# Liver metabolites in pigs with Pseudomonas aeruginosa sepsis compared with saline controls

Pigs received a continuous intravenous infusion of live Pseudomonas aeruginosa, a patient isolate, to induce severe sepsis. Control pigs were catheterized in the same way and received saline. Liver was collected 18 hours later and analysed by untargeted gas chromatography–mass spectrometry.

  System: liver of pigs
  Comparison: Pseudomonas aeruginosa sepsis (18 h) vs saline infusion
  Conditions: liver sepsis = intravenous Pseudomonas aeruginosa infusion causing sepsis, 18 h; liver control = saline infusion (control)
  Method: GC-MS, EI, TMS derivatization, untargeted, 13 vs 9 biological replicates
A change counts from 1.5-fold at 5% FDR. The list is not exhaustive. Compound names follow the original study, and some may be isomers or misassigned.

Of 97 compounds compared, 8 were higher and 7 lower in “liver sepsis” than in “liver control”.

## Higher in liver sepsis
compound	fold_change	replicates_agreeing
Methylglutamic acid	7.2x	12/13
Sarcosine	4.8x	12/13
Pantothenic acid	2.7x	12/12
Urea	2.4x	13/13
Methylthioadenosine	1.9x	10/11
N-Methylalanine or 2-Aminobutyric acid or N-Ethylglycine	1.7x	13/13
2-Hydroxybutyric acid	1.7x	13/13
Threonine	1.5x	10/13

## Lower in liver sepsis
metabolite	fold_change	replicates_agreeing
Maltotriose	20x	3/3
Hexose	2.8x	11/13
Ribulose 5-phosphate	2.8x	11/13
Inosine	2.3x	12/13
Cysteinesulfinic acid	1.8x	11/12
Hippuric acid	1.7x	8/8
Glycerol 3-phosphate	1.6x	12/13

Maltotriose falls sharply and hexose falls too. Urea, threonine and 2-hydroxybutyric acid rise; 2-hydroxybutyric acid is formed from 2-ketobutyrate during threonine and methionine catabolism, so together these point to increased amino acid breakdown. Septic animals may also differ from controls in feeding and liver perfusion.